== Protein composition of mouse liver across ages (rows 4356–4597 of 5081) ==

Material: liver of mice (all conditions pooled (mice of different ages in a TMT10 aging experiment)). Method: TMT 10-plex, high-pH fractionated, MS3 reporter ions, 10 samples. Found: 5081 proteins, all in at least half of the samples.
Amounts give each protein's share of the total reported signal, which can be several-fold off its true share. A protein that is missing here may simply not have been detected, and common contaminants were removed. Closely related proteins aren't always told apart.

rank,gene,protein id,protein,amount (ppm)
4356,Spata13,Q5DU57,Spermatogenesis-associated protein 13,3.4
4357,Anxa13,Q99JG3,Annexin A13,3.4
4358,Clec2d,Q91V08,C-type lectin domain family 2 member D,3.4
4359,Fmc1,Q9CR13,Protein FMC1 homolog,3.4
4360,Wwc1,Q5SXA9,Protein KIBRA,3.4
4361,Nos1ap,Q9D3A8,Carboxyl-terminal PDZ ligand of neuronal nitric oxide synthase protein,3.4
4362,Kiaa0319l,Q8K135,Dyslexia-associated protein KIAA0319-like protein,3.3
4363,Ubap2,Q91VX2,Ubiquitin-associated protein 2,3.3
4364,Tmem223,Q9CQE2,Transmembrane protein 223,3.3
4365,Podxl,Q9R0M4,Podocalyxin,3.3
4366,Sde2,Q8K1J5,Splicing regulator SDE2,3.3
4367,Ehd2,Q8BH64,EH domain-containing protein 2,3.3
4368,Parp12,Q8BZ20,Protein mono-ADP-ribosyltransferase PARP12,3.3
4369,Wdr33,Q8K4P0,pre-mRNA 3' end processing protein WDR33,3.3
4370,Trip10,Q8CJ53,Cdc42-interacting protein 4,3.3
4371,Pggt1b,Q8BUY9,Geranylgeranyl transferase type-1 subunit beta,3.3
4372,Rnf5,O35445,E3 ubiquitin-protein ligase RNF5,3.3
4373,Ints7,Q7TQK1,Integrator complex subunit 7,3.3
4374,Commd4,Q9CQ02,COMM domain-containing protein 4,3.3
4375,Ilkap,Q8R0F6,Integrin-linked kinase-associated serine/threonine phosphatase 2C,3.3
4376,Lgalsl,Q8VED9,Galectin-related protein,3.3
4377,Srd5a3,Q9WUP4,Polyprenal reductase,3.3
4378,Rab22a,P35285,Ras-related protein Rab-22A,3.3
4379,Cradd,O88843,Death domain-containing protein CRADD,3.3
4380,Ahsp,Q9CY02,Alpha-hemoglobin-stabilizing protein,3.2
4381,Lsm1,Q8VC85,U6 snRNA-associated Sm-like protein LSm1,3.2
4382,Vwf,Q8CIZ8,von Willebrand factor,3.2
4383,Smarcb1,Q9Z0H3,SWI/SNF-related matrix-associated actin-dependent regulator of chromatin subfamily B member 1,3.2
4384,Tcn2,O88968,Transcobalamin-2,3.2
4385,Praf2,Q9JIG8,PRA1 family protein 2,3.2
4386,Plin5,Q8BVZ1,Perilipin-5,3.2
4387,Pacs2,Q3V3Q7,Phosphofurin acidic cluster sorting protein 2,3.2
4388,Tmem176b,Q9R1Q6,Transmembrane protein 176B,3.2
4389,Txnrd3,Q99MD6,Thioredoxin reductase 3,3.2
4390,Gnaq,P21279,Guanine nucleotide-binding protein G(q) subunit alpha,3.2
4391,Dbn1,Q9QXS6,Drebrin,3.2
4392,Trex1,Q91XB0,Three-prime repair exonuclease 1,3.2
4393,Ncbp2,Q9CQ49,Nuclear cap-binding protein subunit 2,3.2
4394,Mrpl55,Q9CZ83,Large ribosomal subunit protein mL55,3.2
4395,Kif16b,B1AVY7,Kinesin-like protein KIF16B,3.2
4396,Dnttip2,Q8R2M2,Deoxynucleotidyltransferase terminal-interacting protein 2,3.1
4397,Reps2,Q80XA6,RalBP1-associated Eps domain-containing protein 2,3.1
4398,Mid1ip1,Q9CQ20,Mid1-interacting protein 1,3.1
4399,Lamb1,P02469,Laminin subunit beta-1,3.1
4400,Nisch,Q80TM9,Nischarin,3.1
4401,Dock1,Q8BUR4,Dedicator of cytokinesis protein 1,3.1
4402,Mtg1,Q8R2R6,Mitochondrial ribosome-associated GTPase 1,3.1
4403,Rab3a,P63011,Ras-related protein Rab-3A,3.1
4404,Chchd4,Q8VEA4,Mitochondrial intermembrane space import and assembly protein 40,3.1
4405,Bet1l,O35153,BET1-like protein,3.1
4406,Uqcc4,Q6RUT7,Ubiquinol-cytochrome c reductase complex assembly factor 4,3.1
4407,Wdr81,Q5ND34,WD repeat-containing protein 81,3.1
4408,Atp9b/Atp9a,P98195,Probable phospholipid-transporting ATPase IIB,3.1
4409,Sphk2,Q9JIA7,Sphingosine kinase 2,3.1
4410,Sh3d19,Q91X43,SH3 domain-containing protein 19,3.1
4411,Rad50,P70388,DNA repair protein RAD50,3.1
4412,Pals1,Q9JLB2,Protein PALS1,3.1
4413,Colec12,Q8K4Q8,Collectin-12,3.1
4414,Desi2,Q9D291,Deubiquitinase DESI2,3.1
4415,Tpst1,O70281,Protein-tyrosine sulfotransferase 1,3.1
4416,Cpn1,Q9JJN5,Carboxypeptidase N catalytic chain,3.1
4417,Hscb,Q8K3A0,Iron-sulfur cluster co-chaperone protein HscB,3.1
4418,Slc3a1,Q91WV7,Amino acid transporter heavy chain SLC3A1,3.1
4419,Rrp12,Q6P5B0,RRP12-like protein,3.1
4420,Fam169b,Q8CHT6,Protein FAM169B,3.1
4421,Cd300lg,Q1ERP8,CMRF35-like molecule 9,3
4422,Marchf6,Q6ZQ89,E3 ubiquitin-protein ligase MARCHF6,3
4423,Ncf2,O70145,Neutrophil cytosol factor 2,3
4424,Gdpgp1,Q3TLS3,GDP-D-glucose phosphorylase 1,3
4425,Retreg3,Q9CQV4,Reticulophagy regulator 3,3
4426,Ipo11,Q8K2V6,Importin-11,3
4427,Kifbp,Q6ZPU9,KIF-binding protein,3
4428,Wbp2,P97765,WW domain-binding protein 2,3
4429,Nhlrc3,Q8CCH2,NHL repeat-containing protein 3,3
4430,Bag2,Q91YN9,BAG family molecular chaperone regulator 2,3
4431,Lpcat2,Q8BYI6,Lysophosphatidylcholine acyltransferase 2,3
4432,Cd151,O35566,CD151 antigen,3
4433,Ppp1r10,Q80W00,Serine/threonine-protein phosphatase 1 regulatory subunit 10,3
4434,Plcb1,Q9Z1B3,"1-phosphatidylinositol 4,5-bisphosphate phosphodiesterase beta-1",3
4435,Apbb1ip,Q8R5A3,Amyloid beta A4 precursor protein-binding family B member 1-interacting protein,3
4436,Ano10,Q8BH79,Anoctamin-10,3
4437,Postn,Q62009,Periostin,3
4438,Pdcd10,Q8VE70,Programmed cell death protein 10,3
4439,Dynlt3,P56387,Dynein light chain Tctex-type 3,2.9
4440,Agrn,A2ASQ1,Agrin,2.9
4441,Iqsec1,Q8R0S2,IQ motif and SEC7 domain-containing protein 1,2.9
4442,Prepl,Q8C167,Prolyl endopeptidase-like,2.9
4443,Nckap5l,Q6GQX2,Nck-associated protein 5-like,2.9
4444,Get4,Q9D1H7,Golgi to ER traffic protein 4 homolog,2.9
4445,Inpp5b,Q8K337,"Type II inositol 1,4,5-trisphosphate 5-phosphatase",2.9
4446,Adgrf5,G5E8Q8,Adhesion G protein-coupled receptor F5,2.9
4447,Wdr77,Q99J09,Methylosome protein WDR77,2.9
4448,Cnot11,Q9CWN7,CCR4-NOT transcription complex subunit 11,2.9
4449,Gcc1,Q9D4H2,GRIP and coiled-coil domain-containing protein 1,2.9
4450,Srbd1,Q497V5,S1 RNA-binding domain-containing protein 1,2.9
4451,Nudcd2,Q9CQ48,NudC domain-containing protein 2,2.9
4452,Mink1,Q9JM52,Misshapen-like kinase 1,2.9
4453,Aph1a,Q8BVF7,Gamma-secretase subunit APH-1A,2.9
4454,Pttg1ip,Q8R143,Pituitary tumor-transforming gene 1 protein-interacting protein,2.9
4455,Upp1,P52624,Uridine phosphorylase 1,2.9
4456,Gtf2f1,Q3THK3,General transcription factor IIF subunit 1,2.9
4457,Vipas39,Q8BGQ1,Spermatogenesis-defective protein 39 homolog,2.9
4458,Rbbp5,Q8BX09,Retinoblastoma-binding protein 5,2.9
4459,Isca1,Q9D924,"Iron-sulfur cluster assembly 1 homolog, mitochondrial",2.9
4460,Tfeb,Q9R210,Transcription factor EB,2.9
4461,Bhmt2,Q91WS4,S-methylmethionine--homocysteine S-methyltransferase BHMT2,2.9
4462,Otud7b,B2RUR8,OTU domain-containing protein 7B,2.9
4463,Casp9,Q8C3Q9,Caspase-9,2.9
4464,Zfand1,Q8BFR6,AN1-type zinc finger protein 1,2.9
4465,Sugp1,Q8CH02,SURP and G-patch domain-containing protein 1,2.8
4466,Zfpm1,O35615,Zinc finger protein ZFPM1,2.8
4467,Tprg1l,Q9DBS2,Tumor protein p63-regulated gene 1-like protein,2.8
4468,Dpysl3,Q62188,Dihydropyrimidinase-related protein 3,2.8
4469,Sap30bp,Q02614,SAP30-binding protein,2.8
4470,Rprd2,Q6NXI6,Regulation of nuclear pre-mRNA domain-containing protein 2,2.8
4471,Shroom2,A2ALU4,Protein Shroom2,2.8
4472,Ttyh2,Q3TH73,Protein tweety homolog 2,2.8
4473,Kdm2a,P59997,Lysine-specific demethylase 2A,2.8
4474,Mcl1,P97287,Induced myeloid leukemia cell differentiation protein Mcl-1 homolog,2.8
4475,Yif1a,Q91XB7,Protein YIF1A,2.8
4476,Tbk1,Q9WUN2,Serine/threonine-protein kinase TBK1,2.8
4477,Ctdp1,Q7TSG2,RNA polymerase II subunit A C-terminal domain phosphatase,2.8
4478,Cpb2,Q9JHH6,Carboxypeptidase B2,2.8
4479,Sco2,Q8VCL2,"Protein SCO2 homolog, mitochondrial",2.8
4480,Evl,P70429,Ena/VASP-like protein,2.8
4481,Stim2,P83093,Stromal interaction molecule 2,2.8
4482,Tmem87a,Q8BXN9,Transmembrane protein 87A,2.8
4483,Irf6,P97431,Interferon regulatory factor 6,2.8
4484,Acbd6,Q9D061,Acyl-CoA-binding domain-containing protein 6,2.8
4485,Ppil4,Q9CXG3,Peptidyl-prolyl cis-trans isomerase-like 4,2.8
4486,Wdr48,Q8BH57,WD repeat-containing protein 48,2.8
4487,Celf2,Q9Z0H4,CUGBP Elav-like family member 2,2.8
4488,Zbtb7a,O88939,Zinc finger and BTB domain-containing protein 7A,2.8
4489,Saa4,P31532,Serum amyloid A-4 protein,2.8
4490,Eef2k,O08796,Eukaryotic elongation factor 2 kinase,2.8
4491,Gmds,Q8K0C9,"GDP-mannose 4,6 dehydratase",2.8
4492,Plp2,Q9R1Q7,Proteolipid protein 2,2.7
4493,Ehbp1l1,Q99MS7,EH domain-binding protein 1-like protein 1,2.7
4494,Setd6,Q9CWY3,N-lysine methyltransferase SETD6,2.7
4495,Glmn,Q8BZM1,Glomulin,2.7
4496,Tssc4,Q9JHE7,U5 small nuclear ribonucleoprotein TSSC4,2.7
4497,Sh3bp2,Q06649,SH3 domain-binding protein 2,2.7
4498,Arvcf,P98203,Splicing regulator ARVCF,2.7
4499,Ube2b,P63147,Ubiquitin-conjugating enzyme E2 B,2.7
4500,Trappc2l,Q9JME7,Trafficking protein particle complex subunit 2-like protein,2.7
4501,Lage3,Q9CR70,EKC/KEOPS complex subunit Lage3,2.7
4502,Pex16,Q91XC9,Peroxisomal membrane protein PEX16,2.7
4503,Strbp,Q91WM1,Spermatid perinuclear RNA-binding protein,2.7
4504,Prr12,E9PYL2,Proline-rich protein 12,2.7
4505,Rap2a,Q80ZJ1,Ras-related protein Rap-2a,2.7
4506,Anapc5,Q8BTZ4,Anaphase-promoting complex subunit 5,2.7
4507,Rbm45,Q8BHN5,RNA-binding protein 45,2.7
4508,Atp1a3,Q6PIC6,Sodium/potassium-transporting ATPase subunit alpha-3,2.7
4509,Pum2/Pum1,Q80U58,Pumilio homolog 2,2.7
4510,Cd209d,Q91ZW8,CD209 antigen-like protein D,2.7
4511,Pja1,O55176,E3 ubiquitin-protein ligase Praja-1,2.7
4512,Maea,Q4VC33,E3 ubiquitin-protein transferase MAEA,2.7
4513,Rcbtb2,Q99LJ7,RCC1 and BTB domain-containing protein 2,2.7
4514,Bloc1s1,O55102,Biogenesis of lysosome-related organelles complex 1 subunit 1,2.7
4515,Eva1a,Q91WM6,Protein eva-1 homolog A,2.7
4516,Toe1,Q9D2E2,Target of EGR1 protein 1,2.6
4517,Uros,P51163,Uroporphyrinogen-III synthase,2.6
4518,Dusp22/Got2,Q99N11,Dual specificity protein phosphatase 22,2.6
4519,Gtf2b,P62915,Transcription initiation factor IIB,2.6
4520,Rc3h1,Q4VGL6,Roquin-1,2.6
4521,Nup35,Q8R4R6,Nucleoporin NUP35,2.6
4522,Cebpa,P53566,CCAAT/enhancer-binding protein alpha,2.6
4523,IntS13,Q8QZV7,Integrator complex subunit 13,2.6
4524,Tmem177,Q8BPE4,Transmembrane protein 177,2.6
4525,Tpcn1,Q9EQJ0,Two pore calcium channel protein 1,2.6
4526,Cyp2c38/Cyp2c40,P56655,Cytochrome P450 2C38,2.6
4527,Psen1,P49769,Presenilin-1,2.6
4528,Fgd4,Q91ZT5,"FYVE, RhoGEF and PH domain-containing protein 4",2.6
4529,Llph,Q9D945,Protein LLP homolog,2.6
4530,Mettl9,Q9EPL4,Protein-L-histidine N-pros-methyltransferase,2.6
4531,Top3b,Q9Z321,DNA topoisomerase 3-beta-1,2.6
4532,Abhd10,Q6PE15,"Palmitoyl-protein thioesterase ABHD10, mitochondrial",2.5
4533,Limd1,Q9QXD8,LIM domain-containing protein 1,2.5
4534,P18528,P18528,Ig heavy chain V region 6.96,2.5
4535,Vps41,Q5KU39,Vacuolar protein sorting-associated protein 41 homolog,2.5
4536,Dguok,Q9QX60,"Deoxyguanosine kinase, mitochondrial",2.5
4537,Mcm2,P97310,DNA replication licensing factor MCM2,2.5
4538,Vmp1,Q99KU0,Vacuole membrane protein 1,2.5
4539,Gramd2b,Q6PEM6,GRAM domain-containing protein 2B,2.5
4540,Slc2a3,P32037,"Solute carrier family 2, facilitated glucose transporter member 3",2.5
4541,Iglc2,P01844,Ig lambda-2 chain C region,2.5
4542,Plrg1,Q922V4,Pleiotropic regulator 1,2.5
4543,Adgre1,Q61549,Adhesion G protein-coupled receptor E1,2.5
4544,Rrs1,Q9CYH6,Ribosome biogenesis regulatory protein homolog,2.5
4545,Slc30a10,Q3UVU3,Calcium/manganese antiporter SLC30A10,2.5
4546,Usp33,Q8R5K2,Ubiquitin carboxyl-terminal hydrolase 33,2.5
4547,Tacc2,Q9JJG0,Transforming acidic coiled-coil-containing protein 2,2.5
4548,Ptgis,O35074,Prostacyclin synthase,2.5
4549,Ypel5,P62700,Protein yippee-like 5,2.4
4550,Mlkl,Q9D2Y4,Mixed lineage kinase domain-like protein,2.4
4551,Mrpl43,Q99N89,Large ribosomal subunit protein mL43,2.4
4552,Rnps1,Q99M28,RNA-binding protein with serine-rich domain 1,2.4
4553,Vamp3/Vamp2,P63024,Vesicle-associated membrane protein 3,2.4
4554,Prkci,Q62074,Protein kinase C iota type,2.4
4555,Inpp5f,Q8CDA1,Phosphatidylinositide phosphatase SAC2,2.4
4556,Dym,Q8CHY3,Dymeclin,2.4
4557,Qtrt2,B8ZXI1,Queuine tRNA-ribosyltransferase accessory subunit 2,2.4
4558,Colec11,Q3SXB8,Collectin-11,2.4
4559,Srebf1,Q9WTN3,Sterol regulatory element-binding protein 1,2.4
4560,Zfyve19,Q9DAZ9,Abscission/NoCut checkpoint regulator,2.4
4561,Heatr5a,Q5PRF0,HEAT repeat-containing protein 5A,2.4
4562,Vrk3,Q8K3G5,Serine/threonine-protein kinase VRK3,2.4
4563,Rin3,P59729,Ras and Rab interactor 3,2.4
4564,Maco1,Q7TQE6,Macoilin,2.4
4565,Utp14a,Q640M1,U3 small nucleolar RNA-associated protein 14 homolog A,2.4
4566,Rcl1,Q9JJT0,RNA 3'-terminal phosphate cyclase-like protein,2.4
4567,P01843,P01843,Ig lambda-1 chain C region,2.4
4568,Pcnt,P48725,Pericentrin,2.4
4569,Ppp1r37,Q8BKR5,Protein phosphatase 1 regulatory subunit 37,2.4
4570,Lamb2,Q61292,Laminin subunit beta-2,2.4
4571,Epg5,Q80TA9,Ectopic P granules protein 5 homolog,2.4
4572,Pikfyve,Q9Z1T6,1-phosphatidylinositol 3-phosphate 5-kinase,2.3
4573,Cnot7,Q60809,CCR4-NOT transcription complex subunit 7,2.3
4574,Rcsd1,Q3UZA1,CapZ-interacting protein,2.3
4575,Wdsub1,Q9D0I6,"WD repeat, SAM and U-box domain-containing protein 1",2.3
4576,Mff,Q6PCP5,Mitochondrial fission factor,2.3
4577,Zhx2,Q8C0C0,Zinc fingers and homeoboxes protein 2,2.3
4578,Nr2f1,Q60632,COUP transcription factor 1,2.3
4579,Igfbp2,P47877,Insulin-like growth factor-binding protein 2,2.3
4580,Rnf40,Q3U319,E3 ubiquitin-protein ligase BRE1B,2.3
4581,Pofut2,Q8VHI3,GDP-fucose protein O-fucosyltransferase 2,2.3
4582,Vma22,Q8VE99,Vacuolar ATPase assembly protein VMA22,2.3
4583,Cyld,Q80TQ2,Ubiquitin carboxyl-terminal hydrolase CYLD,2.3
4584,Dlg3,P70175,Disks large homolog 3,2.3
4585,Slc22a23,Q3UHH2,Solute carrier family 22 member 23,2.3
4586,Rab23,P35288,Ras-related protein Rab-23,2.3
4587,Ccdc50,Q810U5,Coiled-coil domain-containing protein 50,2.3
4588,Nfkb1,P25799,Nuclear factor NF-kappa-B p105 subunit,2.3
4589,Selenoi,Q80TA1,Ethanolaminephosphotransferase 1,2.3
4590,Gtf3c1,Q8K284,General transcription factor 3C polypeptide 1,2.3
4591,Dock7,Q8R1A4,Dedicator of cytokinesis protein 7,2.3
4592,Drap1,Q9D6N5,Dr1-associated corepressor,2.2
4593,Mlx,O08609,Max-like protein X,2.2
4594,Frg1,P97376,Protein FRG1,2.2
4595,Mt2,P02798,Metallothionein-2,2.2
4596,Xrcc1,Q60596,DNA repair protein XRCC1,2.2
4597,Bud31,Q6PGH1,Protein BUD31 homolog,2.2